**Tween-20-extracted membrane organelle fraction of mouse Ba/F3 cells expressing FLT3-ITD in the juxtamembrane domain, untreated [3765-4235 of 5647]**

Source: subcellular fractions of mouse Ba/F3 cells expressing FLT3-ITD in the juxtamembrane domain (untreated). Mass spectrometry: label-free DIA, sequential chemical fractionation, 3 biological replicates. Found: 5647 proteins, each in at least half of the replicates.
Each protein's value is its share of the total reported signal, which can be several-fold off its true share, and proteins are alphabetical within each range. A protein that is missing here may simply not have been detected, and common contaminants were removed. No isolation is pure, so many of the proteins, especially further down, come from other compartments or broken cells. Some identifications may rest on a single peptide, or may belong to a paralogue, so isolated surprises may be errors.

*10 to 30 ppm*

| Gene name | Protein |
| --- | --- |
| A430005L14Rik | RIKEN cDNA A430005L14 gene |
| Aagab | Alpha- and gamma-adaptin-binding protein p34 |
| Abca1 | Phospholipid-transporting ATPase ABCA1 |
| Abhd17b | Alpha/beta hydrolase domain-containing protein 17B |
| Abhd17c | Alpha/beta hydrolase domain-containing protein 17C |
| Abhd5 | 1-acylglycerol-3-phosphate O-acyltransferase ABHD5 |
| Acad12 |  |
| Acot11 | Acyl-coenzyme A thioesterase 11 |
| Acp2 | Lysosomal acid phosphatase |
| Adam8 | Disintegrin and metalloproteinase domain-containing protein 8 |
| Adam9 | Disintegrin and metalloproteinase domain-containing protein 9 |
| Agpat5 | 1-acyl-sn-glycerol-3-phosphate acyltransferase epsilon |
| Ahsa2 | Activator of 90 kDa heat shock protein ATPase homolog 2 |
| Aim2 | Interferon-inducible protein AIM2 |
| Ak1 | Adenylate kinase isoenzyme 1 |
| Alg1 | Chitobiosyldiphosphodolichol beta-mannosyltransferase |
| Alyref2 | Aly/REF export factor 2 |
| Anapc2 | Anaphase-promoting complex subunit 2 |
| Anapc4 | Anaphase-promoting complex subunit 4 |
| Anln | Anillin |
| Ano6 | Anoctamin-6 |
| Ap1g2 | AP-1 complex subunit gamma-like 2 |
| Apc2 | Adenomatous polyposis coli protein 2 |
| Arglu1 | Arginine and glutamate-rich protein 1 |
| Arhgap30 | Rho GTPase-activating protein 30 |
| Arhgap4 |  |
| Arhgef7 | Rho guanine nucleotide exchange factor 7 |
| Arih2 | E3 ubiquitin-protein ligase ARIH2 |
| Arl6 | ADP-ribosylation factor-like protein 6 |
| Armh3 | Armadillo-like helical domain-containing protein 3 |
| Ate1 | Arginyl-tRNA--protein transferase 1 |
| Atf6b | Cyclic AMP-dependent transcription factor ATF-6 beta |
| Atg2b | Autophagy-related protein 2 homolog B |
| Atg9a | Autophagy-related protein 9A |
| Atp2b4 | Plasma membrane calcium-transporting ATPase 4 |
| Atp4a | Potassium-transporting ATPase alpha chain 1 |
| Atp6v0c | V-type proton ATPase 16 kDa proteolipid subunit c |
| B3galt6 | Beta-1,3-galactosyltransferase 6 |
| Bcl2l11 | Bcl-2-like protein 11 |
| Bcl7c | B-cell CLL/lymphoma 7 protein family member C |
| Bcorl1 | BCL-6 corepressor-like protein 1 |
| Bin3 | Bridging integrator 3 |
| Brd4 | Bromodomain-containing protein 4 |
| Brix1 | Ribosome biogenesis protein BRX1 homolog |
| Bub1b | Mitotic checkpoint serine/threonine-protein kinase BUB1 beta |
| Bud23 | 18S rRNA (guanine-N(7))-methyltransferase |
| C1d | Nuclear nucleic acid-binding protein C1D |
| C1galt1 | Glycoprotein-N-acetylgalactosamine 3-beta-galactosyltransferase 1 |
| C2cd5 | C2 domain-containing protein 5 |
| Camk2g | Calcium/calmodulin-dependent protein kinase type II subunit gamma |
| Card9 | Caspase recruitment domain-containing protein 9 |
| Casp8ap2 | CASP8-associated protein 2 |
| Cbfa2t3 | Protein CBFA2T3 |
| Cblb | E3 ubiquitin-protein ligase CBL-B |
| Cbll1 | E3 ubiquitin-protein ligase Hakai |
| Ccdc71 | Coiled-coil domain-containing protein 71 |
| Ccnb2 | G2/mitotic-specific cyclin-B2 |
| Ccz1 | Vacuolar fusion protein CCZ1 homolog |
| Cd3eap |  |
| Cd99l2 | CD99 antigen-like protein 2 |
| Cdc42se2 | CDC42 small effector protein 2 |
| Cdk12 | Cyclin-dependent kinase 12 |
| Cdk17 | Cyclin-dependent kinase 17 |
| Cdk5 | Cyclin-dependent kinase 5 |
| Cdkn1b | Cyclin-dependent kinase inhibitor 1B |
| Cds2 | Phosphatidate cytidylyltransferase 2 |
| Cebpe | CCAAT/enhancer-binding protein epsilon |
| Cemip2 | Cell surface hyaluronidase |
| Cetn2 | Centrin-2 |
| Cfap20 | Cilia- and flagella-associated protein 20 |
| Cggbp1 | CGG triplet repeat-binding protein 1 |
| Chd1 | Chromodomain-helicase-DNA-binding protein 1 |
| Chmp1a | Charged multivesicular body protein 1a |
| Chmp2b | Charged multivesicular body protein 2b |
| Cirbp | Cold-inducible RNA-binding protein |
| Ciz1 |  |
| Clasp1 | CLIP-associating protein 1 |
| Clcn5 | H(+)/Cl(-) exchange transporter 5 |
| Clec2i | C-type lectin domain family 2 member I |
| Cnep1r1 | Nuclear envelope phosphatase-regulatory subunit 1 |
| Cnot2 | CCR4-NOT transcription complex subunit 2 |
| Cnot3 | CCR4-NOT transcription complex subunit 3 |
| Cnot9 | CCR4-NOT transcription complex subunit 9 |
| Coa6 | Cytochrome c oxidase assembly factor 6 homolog |
| Cog8 | Conserved oligomeric Golgi complex subunit 8 |
| Col6a3 |  |
| Commd6 | COMM domain-containing protein 6 |
| Cox19 | Cytochrome c oxidase assembly protein COX19 |
| Crat | Carnitine O-acetyltransferase |
| Csnk1d | Casein kinase I isoform delta |
| Ctcf | Transcriptional repressor CTCF |
| Ctss | Cathepsin S |
| Cuedc2 | CUE domain-containing protein 2 |
| Cutc | Copper homeostasis protein cutC homolog |
| Daglb | Diacylglycerol lipase-beta |
| Daxx | Death domain-associated protein 6 |
| Dcaf1 | DDB1- and CUL4-associated factor 1 |
| Dctn5 | Dynactin subunit 5 |
| Dcun1d5 | DCN1-like protein 5 |
| Ddx20 | Probable ATP-dependent RNA helicase DDX20 |
| Ddx24 | ATP-dependent RNA helicase DDX24 |
| Ddx31 | ATP-dependent DNA helicase DDX31 |
| Ddx41 | Probable ATP-dependent RNA helicase DDX41 |
| Ddx52 | Probable ATP-dependent RNA helicase DDX52 |
| Ddx56 | Probable ATP-dependent RNA helicase DDX56 |
| Dip2b | Disco-interacting protein 2 homolog B |
| Dipk2a | Divergent protein kinase domain 2A |
| Dmpk | Myotonin-protein kinase |
| Dna2 | DNA replication ATP-dependent helicase/nuclease DNA2 |
| Dnajc16 | DnaJ homolog subfamily C member 16 |
| Dnajc17 | DnaJ homolog subfamily C member 17 |
| Dok1 | Docking protein 1 |
| Dpcd | Protein DPCD |
| Dpp7 | Dipeptidyl peptidase 2 |
| Dpp9 | Dipeptidyl peptidase 9 |
| Dscr3 |  |
| Dsn1 | Kinetochore-associated protein DSN1 homolog |
| Dst | Dystonin |
| Dus3l | tRNA-dihydrouridine(47) synthase [NAD(P)(+)]-like |
| Ebi3 | Interleukin-27 subunit beta |
| EEF1AKNMT |  |
| Ehd2 | EH domain-containing protein 2 |
| Eif1 | Eukaryotic translation initiation factor 1 |
| Eif4e2 | Eukaryotic translation initiation factor 4E type 2 |
| Eif4g3 | Eukaryotic translation initiation factor 4 gamma 3 |
| Ell | RNA polymerase II elongation factor ELL |
| Elmod2 | ELMO domain-containing protein 2 |
| Elovl1 | Very long chain fatty acid elongase 1 |
| Eml4 | Echinoderm microtubule-associated protein-like 4 |
| Engase | Cytosolic endo-beta-N-acetylglucosaminidase |
| Ercc6l | DNA excision repair protein ERCC-6-like |
| Erg28 | Ergosterol biosynthetic protein 28 homolog |
| Evi2a | Protein EVI2A |
| Exoc4 | Exocyst complex component 4 |
| Exoc5 | Exocyst complex component 5 |
| Exosc3 | Exosome complex component RRP40 |
| Fam133b | Protein FAM133B |
| Fam177a1 | Protein FAM177A1 |
| Fam20b | Glycosaminoglycan xylosylkinase |
| Fam76a | Protein FAM76A |
| Fbxl15 | F-box/LRR-repeat protein 15 |
| Fbxo3 | F-box only protein 3 |
| Fbxo38 | F-box only protein 38 |
| Fbxo6 | F-box only protein 6 |
| Fes | Tyrosine-protein kinase Fes/Fps |
| Fgl2 | Fibroleukin |
| Fibp | Acidic fibroblast growth factor intracellular-binding protein |
| Fn1 | Fibronectin |
| Fosl2 | Fos-related antigen 2 |
| Foxk1 | Forkhead box protein K1 |
| Fpgs | Folylpolyglutamate synthase, mitochondrial |
| Fuk |  |
| Gabarapl1 | Gamma-aminobutyric acid receptor-associated protein-like 1 |
| Gapt | Protein GAPT |
| Gcc1 | GRIP and coiled-coil domain-containing protein 1 |
| Gga1 | ADP-ribosylation factor-binding protein GGA1 |
| Ggct | Gamma-glutamylcyclotransferase |
| Gimap1 | GTPase IMAP family member 1 |
| Ginm1 | Glycoprotein integral membrane protein 1 |
| Gins2 | DNA replication complex GINS protein PSF2 |
| Gm6133 |  |
| Gnl3l | Guanine nucleotide-binding protein-like 3-like protein |
| Gnpda1 | Glucosamine-6-phosphate deaminase 1 |
| Golga3 | Golgin subfamily A member 3 |
| Golim4 | Golgi integral membrane protein 4 |
| Gon4l | GON-4-like protein |
| Gorasp1 | Golgi reassembly-stacking protein 1 |
| Gpat4 | Glycerol-3-phosphate acyltransferase 4 |
| Gpn1 | GPN-loop GTPase 1 |
| Gramd4 | GRAM domain-containing protein 4 |
| Gripap1 | GRIP1-associated protein 1 |
| Grm5 | Metabotropic glutamate receptor 5 |
| Gtf3c1 | General transcription factor 3C polypeptide 1 |
| Gtf3c3 |  |
| Gtf3c4 | General transcription factor 3C polypeptide 4 |
| Gxylt1 | Glucoside xylosyltransferase 1 |
| Gzmc | Granzyme C |
| H2-DMb2 |  |
| Heatr5b | HEAT repeat-containing protein 5B |
| Herpud1 | Homocysteine-responsive endoplasmic reticulum-resident ubiquitin-like domain member 1 protein |
| Homer1 | Homer protein homolog 1 |
| Hras | GTPase HRas |
| Hs6st1 | Heparan-sulfate 6-O-sulfotransferase 1 |
| Hspa2 | Heat shock-related 70 kDa protein 2 |
| Ifnar2 | Interferon alpha/beta receptor 2 |
| Ifrd2 | Interferon-related developmental regulator 2 |
| Igsf8 | Immunoglobulin superfamily member 8 |
| Ikbkg | NF-kappa-B essential modulator |
| Ilvbl | 2-hydroxyacyl-CoA lyase 2 |
| Insr | Insulin receptor |
| Ints1 | Integrator complex subunit 1 |
| Ints11 | Integrator complex subunit 11 |
| IntS13 | Integrator complex subunit 13 |
| Ints3 | Integrator complex subunit 3 |
| Ints5 | Integrator complex subunit 5 |
| Ints9 | Integrator complex subunit 9 |
| Ipo8 | Importin-8 |
| Irf2bpl | Probable E3 ubiquitin-protein ligase IRF2BPL |
| Isg20l2 | Interferon-stimulated 20 kDa exonuclease-like 2 |
| Itga6 | Integrin alpha-6 |
| Itgav | Integrin alpha-V |
| Itm2c | Integral membrane protein 2C |
| Kctd5 | BTB/POZ domain-containing protein KCTD5 |
| Kdm5c | Lysine-specific demethylase 5C |
| Kif13b |  |
| Kif22 | Kinesin-like protein KIF22 |
| Knop1 | Lysine-rich nucleolar protein 1 |
| Kpna4 | Importin subunit alpha-3 |
| Ksr1 | Kinase suppressor of Ras 1 |
| Kxd1 | KxDL motif-containing protein 1 |
| L1cam | Neural cell adhesion molecule L1 |
| Lama5 | Laminin subunit alpha-5 |
| Las1l | Ribosomal biogenesis protein LAS1L |
| Lemd2 | LEM domain-containing protein 2 |
| Letmd1 | LETM1 domain-containing protein 1 |
| Lgals9 | Galectin-9 |
| Lipe | Hormone-sensitive lipase |
| Litaf | Lipopolysaccharide-induced tumor necrosis factor-alpha factor homolog |
| Lmbrd1 | Lysosomal cobalamin transport escort protein LMBD1 |
| Lmf2 | Lipase maturation factor 2 |
| Lpp | Lipoma-preferred partner homolog |
| Lrch3 | DISP complex protein LRCH3 |
| Lrrc1 | Leucine-rich repeat-containing protein 1 |
| Lyz2 | Lysozyme C-2 |
| Macf1 |  |
| Map2k3 | Dual specificity mitogen-activated protein kinase kinase 3 |
| Mdc1 | Mediator of DNA damage checkpoint protein 1 |
| Med10 | Mediator of RNA polymerase II transcription subunit 10 |
| Med15 | Mediator of RNA polymerase II transcription subunit 15 |
| Mettl18 | Histidine protein methyltransferase 1 homolog |
| Mettl3 | N(6)-adenosine-methyltransferase catalytic subunit METTL3 |
| Mfap3 | Microfibril-associated glycoprotein 3 |
| Mfsd1 | Lysosomal dipeptide transporter MFSD1 |
| Mgrn1 | E3 ubiquitin-protein ligase MGRN1 |
| Mief1 | Mitochondrial dynamics protein MID51 |
| Mkrn2 | E3 ubiquitin-protein ligase makorin-2 |
| Mmgt1 | ER membrane protein complex subunit 5 |
| Mnat1 | CDK-activating kinase assembly factor MAT1 |
| Mon2 | Protein MON2 homolog |
| Mrm3 | rRNA methyltransferase 3, mitochondrial |
| Mrpl51 | Large ribosomal subunit protein mL51 |
| Mrpl57 | Large ribosomal subunit protein mL63 |
| Mt1 | Metallothionein-1 |
| Mterf3 | Transcription termination factor 3, mitochondrial |
| Mtnd1 | NADH-ubiquinone oxidoreductase chain 1 |
| Myd88 | Myeloid differentiation primary response protein MyD88 |
| Mylk | Myosin light chain kinase, smooth muscle |
| Naa25 | N-alpha-acetyltransferase 25, NatB auxiliary subunit |
| Naf1 | H/ACA ribonucleoprotein complex non-core subunit NAF1 |
| Nanp | N-acylneuraminate-9-phosphatase |
| Ncor2 | Nuclear receptor corepressor 2 |
| Ndst1 | Bifunctional heparan sulfate N-deacetylase/N-sulfotransferase 1 |
| Nedd1 | Protein NEDD1 |
| Nelfb | Negative elongation factor B |
| Nelfe | Negative elongation factor E |
| Nfatc2ip | NFATC2-interacting protein |
| Nfkb1 | Nuclear factor NF-kappa-B p105 subunit |
| Nfxl1 |  |
| Ngdn | Neuroguidin |
| Ngrn | Neugrin |
| Nmt2 | Glycylpeptide N-tetradecanoyltransferase 2 |
| Noc2l | Nucleolar complex protein 2 homolog |
| Nol6 | Nucleolar protein 6 |
| Nop10 | H/ACA ribonucleoprotein complex subunit 3 |
| Nosip | Nitric oxide synthase-interacting protein |
| Npc1 | NPC intracellular cholesterol transporter 1 |
| Nrros | Transforming growth factor beta activator LRRC33 |
| Nsl1 | Kinetochore-associated protein NSL1 homolog |
| Nsmce2 | E3 SUMO-protein ligase NSE2 |
| Nsun4 |  |
| Nup107 | Nuclear pore complex protein Nup107 |
| Nup133 | Nuclear pore complex protein Nup133 |
| Nup188 | Nucleoporin NUP188 |
| Nup85 | Nuclear pore complex protein Nup85 |
| Nvl | Nuclear valosin-containing protein-like |
| Oard1 | ADP-ribose glycohydrolase OARD1 |
| Ogfr | Opioid growth factor receptor |
| Olfm4 | Olfactomedin-4 |
| Optn | Optineurin |
| Otud4 | OTU domain-containing protein 4 |
| Otud6b | Deubiquitinase OTUD6B |
| P2rx4 | P2X purinoceptor 4 |
| Paip2 | Polyadenylate-binding protein-interacting protein 2 |
| Pak1ip1 | p21-activated protein kinase-interacting protein 1 |
| Parp2 | Poly [ADP-ribose] polymerase 2 |
| Patl1 | Protein PAT1 homolog 1 |
| Pbxip1 | Pre-B-cell leukemia transcription factor-interacting protein 1 |
| Pcmtd2 | Protein-L-isoaspartate O-methyltransferase domain-containing protein 2 |
| Pctp | Phosphatidylcholine transfer protein |
| Pcyt1a | Choline-phosphate cytidylyltransferase A |
| Pcyt2 | Ethanolamine-phosphate cytidylyltransferase |
| Pdf | Peptide deformylase, mitochondrial |
| Pds5b | Sister chromatid cohesion protein PDS5 homolog B |
| Pet117 | Protein PET117 homolog, mitochondrial |
| Pex1 | Peroxisomal ATPase PEX1 |
| Pex5 | Peroxisomal targeting signal 1 receptor |
| Pfkfb3 |  |
| Phospho1 | Phosphoethanolamine/phosphocholine phosphatase |
| Pi4k2b | Phosphatidylinositol 4-kinase type 2-beta |
| Pigg |  |
| Pih1d1 | PIH1 domain-containing protein 1 |
| Pik3c3 | Phosphatidylinositol 3-kinase catalytic subunit type 3 |
| Pitpnc1 | Cytoplasmic phosphatidylinositol transfer protein 1 |
| Pkn2 | Serine/threonine-protein kinase N2 |
| Plcb2 | 1-phosphatidylinositol 4,5-bisphosphate phosphodiesterase beta-2 |
| Plcb3 | 1-phosphatidylinositol 4,5-bisphosphate phosphodiesterase beta-3 |
| Plekha5 |  |
| Plekhb2 | Pleckstrin homology domain-containing family B member 2 |
| Plekhf2 | Pleckstrin homology domain-containing family F member 2 |
| Plscr3 | Phospholipid scramblase 3 |
| Pnkp | Bifunctional polynucleotide phosphatase/kinase |
| Polr1a | DNA-directed RNA polymerase I subunit RPA1 |
| Polr2i | DNA-directed RNA polymerase II subunit RPB9 |
| Pomk | Protein O-mannose kinase |
| Ppcs | Phosphopantothenate--cysteine ligase |
| Ppm1f | Protein phosphatase 1F |
| Ppp1r10 | Serine/threonine-protein phosphatase 1 regulatory subunit 10 |
| Ppp1r12c | Protein phosphatase 1 regulatory subunit 12C |
| Ppp2r2d | Serine/threonine-protein phosphatase 2A 55 kDa regulatory subunit B delta isoform |
| Ppp2r5c | Serine/threonine-protein phosphatase 2A 56 kDa regulatory subunit gamma isoform |
| Ppwd1 | Peptidylprolyl isomerase domain and WD repeat-containing protein 1 |
| Prmt6 | Protein arginine N-methyltransferase 6 |
| Prr11 | Proline-rich protein 11 |
| Psme4 | Proteasome activator complex subunit 4 |
| Psrc1 | Proline/serine-rich coiled-coil protein 1 |
| Pstpip2 | Proline-serine-threonine phosphatase-interacting protein 2 |
| R3hdm1 |  |
| Rab22a | Ras-related protein Rab-22A |
| Rabl6 | Rab-like protein 6 |
| Rad51ap1 | RAD51-associated protein 1 |
| Rad54l2 | Helicase ARIP4 |
| Ralbp1 | RalA-binding protein 1 |
| Rbm19 | Probable RNA-binding protein 19 |
| Rbm27 | RNA-binding protein 27 |
| Rbm33 | RNA-binding protein 33 |
| Rbm34 | RNA-binding protein 34 |
| Rbms1 | RNA-binding motif, single-stranded-interacting protein 1 |
| Reep3 | Receptor expression-enhancing protein 3 |
| Reep4 | Receptor expression-enhancing protein 4 |
| Rfx1 | MHC class II regulatory factor RFX1 |
| Ric8a | Chaperone Ric-8A |
| Rif1 | Telomere-associated protein RIF1 |
| Rin3 | Ras and Rab interactor 3 |
| Ring1 | E3 ubiquitin-protein ligase RING1 |
| Riok3 | Serine/threonine-protein kinase RIO3 |
| Ripk1 | Receptor-interacting serine/threonine-protein kinase 1 |
| Rlim | E3 ubiquitin-protein ligase RLIM |
| Rnf13 | E3 ubiquitin-protein ligase RNF13 |
| Rnf20 | E3 ubiquitin-protein ligase BRE1A |
| Rnf219 |  |
| Rnf40 | E3 ubiquitin-protein ligase BRE1B |
| Rpl7l1 | Large ribosomal subunit protein uL30-like 1 |
| Rpp14 | Ribonuclease P protein subunit p14 |
| Rpp40 | Ribonuclease P protein subunit p40 |
| Rprd2 | Regulation of nuclear pre-mRNA domain-containing protein 2 |
| Rps6ka4 | Ribosomal protein S6 kinase alpha-4 |
| Rps6ka5 | Ribosomal protein S6 kinase alpha-5 |
| Rragc | Ras-related GTP-binding protein C |
| Rufy1 | RUN and FYVE domain-containing protein 1 |
| Rybp | RING1 and YY1-binding protein |
| Scd2 | Stearoyl-CoA desaturase 2 |
| Sec16a | Protein transport protein Sec16A |
| Selenon | Selenoprotein N |
| Sema4b | Semaphorin-4B |
| Setd1a | Histone-lysine N-methyltransferase SETD1A |
| Setd2 | Histone-lysine N-methyltransferase SETD2 |
| Sirt4 | NAD-dependent protein lipoamidase sirtuin-4, mitochondrial |
| Sirt5 | NAD-dependent protein deacylase sirtuin-5, mitochondrial |
| Slc25a17 | Peroxisomal membrane protein PMP34 |
| Slc37a4 |  |
| Slc39a10 | Zinc transporter ZIP10 |
| Slc39a14 | Metal cation symporter ZIP14 |
| Slc39a6 | Zinc transporter ZIP6 |
| Slc43a1 | Large neutral amino acids transporter small subunit 3 |
| Slc4a2 | Anion exchange protein 2 |
| Slc7a6 | Y+L amino acid transporter 2 |
| Slc9a1 | Sodium/hydrogen exchanger 1 |
| Slc9a3r2 |  |
| Sltm | SAFB-like transcription modulator |
| Smarcad1 | SWI/SNF-related matrix-associated actin-dependent regulator of chromatin subfamily A containing DEAD/H box 1 |
| Smdt1 | Essential MCU regulator, mitochondrial |
| Smim8 | Small integral membrane protein 8 |
| Smpd4 | Sphingomyelin phosphodiesterase 4 |
| Snrnp27 | U4/U6.U5 small nuclear ribonucleoprotein 27 kDa protein |
| Snx19 | Sorting nexin-19 |
| Soga1 |  |
| Spag9 | C-Jun-amino-terminal kinase-interacting protein 4 |
| Spast | Spastin |
| Spc24 | Kinetochore protein Spc24 |
| Spg7 | Mitochondrial inner membrane m-AAA protease component paraplegin |
| Spi1 | Transcription factor PU.1 |
| Spin1 | Spindlin-1 |
| Spns1 | Protein spinster homolog 1 |
| Spout1 | 28S rRNA (uridine-N(3))-methyltransferase |
| Srgn | Serglycin |
| St6gal1 | Beta-galactoside alpha-2,6-sialyltransferase 1 |
| Stag2 | Cohesin subunit SA-2 |
| Stambpl1 | AMSH-like protease |
| Stard7 | StAR-related lipid transfer protein 7, mitochondrial |
| Stat2 | Signal transducer and activator of transcription 2 |
| Stat5a | Signal transducer and activator of transcription 5A |
| Stau1 | Double-stranded RNA-binding protein Staufen homolog 1 |
| Stim2 | Stromal interaction molecule 2 |
| Stk10 | Serine/threonine-protein kinase 10 |
| Stx18 | Syntaxin-18 |
| Sytl1 | Synaptotagmin-like protein 1 |
| Tbc1d1 | TBC1 domain family member 1 |
| Tbl1x | F-box-like/WD repeat-containing protein TBL1X |
| Tbl3 | Transducin beta-like protein 3 |
| Tefm | Transcription elongation factor, mitochondrial |
| Telo2 | Telomere length regulation protein TEL2 homolog |
| Tenm1 | Teneurin-1 |
| Tgoln2 | Trans-Golgi network integral membrane protein 2 |
| Tgs1 | Trimethylguanosine synthase |
| Thbs1 | Thrombospondin-1 |
| Thoc5 | THO complex subunit 5 homolog |
| Thoc6 | THO complex subunit 6 homolog |
| Thyn1 | Thymocyte nuclear protein 1 |
| Tia1 | Cytotoxic granule associated RNA binding protein TIA1 |
| Tigar | Fructose-2,6-bisphosphatase TIGAR |
| Timeless | Protein timeless homolog |
| Timm17a | Mitochondrial import inner membrane translocase subunit Tim17-A |
| Tma16 | Translation machinery-associated protein 16 |
| Tmbim6 | Bax inhibitor 1 |
| Tmed8 | Protein TMED8 |
| Tmem176b | Transmembrane protein 176B |
| Tmem222 | Transmembrane protein 222 |
| Tmem9 | Proton-transporting V-type ATPase complex assembly regulator TMEM9 |
| Toe1 | Target of EGR1 protein 1 |
| Trappc12 | Trafficking protein particle complex subunit 12 |
| Trappc6a | Trafficking protein particle complex subunit 6A |
| Trim13 | E3 ubiquitin-protein ligase TRIM13 |
| Trim16 | Tripartite motif-containing protein 16 |
| Trim24 | Transcription intermediary factor 1-alpha |
| Trim32 | E3 ubiquitin-protein ligase TRIM32 |
| Trim56 | E3 ubiquitin-protein ligase TRIM56 |
| Trip10 | Cdc42-interacting protein 4 |
| Trpv4 | Transient receptor potential cation channel subfamily V member 4 |
| Tspan14 | Tetraspanin-14 |
| Tspan5 | Tetraspanin-5 |
| Ttc33 | Tetratricopeptide repeat protein 33 |
| Ttc39b | Tetratricopeptide repeat protein 39B |
| Ttc5 | Tetratricopeptide repeat protein 5 |
| Ube2r2 | Ubiquitin-conjugating enzyme E2 R2 |
| Ubiad1 | UbiA prenyltransferase domain-containing protein 1 |
| Ubr5 | E3 ubiquitin-protein ligase UBR5 |
| Uhrf1 | E3 ubiquitin-protein ligase UHRF1 |
| Unc119b | Protein unc-119 homolog B |
| Unk | RING finger protein unkempt homolog |
| Usp24 | Ubiquitin carboxyl-terminal hydrolase 24 |
| Usp34 | Ubiquitin carboxyl-terminal hydrolase 34 |
| Usp48 | Ubiquitin carboxyl-terminal hydrolase 48 |
| Utp18 | U3 small nucleolar RNA-associated protein 18 homolog |
| Vamp2 | Vesicle-associated membrane protein 2 |
| Virma | Protein virilizer homolog |
| Vrk2 | Serine/threonine-protein kinase VRK2 |
| Washc5 | WASH complex subunit 5 |
| Wdr11 | WD repeat-containing protein 11 |
| Wdr45b | WD repeat domain phosphoinositide-interacting protein 3 |
| Wdr89 | WD repeat-containing protein 89 |
| Wls | Protein wntless homolog |
| Xrcc1 | DNA repair protein XRCC1 |
| Ypel5 | Protein yippee-like 5 |
| Yrdc | Threonylcarbamoyl-AMP synthase |
| Zdhhc17 | Palmitoyltransferase ZDHHC17 |
| Zdhhc20 | Palmitoyltransferase ZDHHC20 |
| Zdhhc5 | Palmitoyltransferase ZDHHC5 |
| Zfand1 | AN1-type zinc finger protein 1 |
| Zmym2 | Zinc finger MYM-type protein 2 |
| Znf48 | Zinc finger protein 48 |
| Znf830 | Zinc finger protein 830 |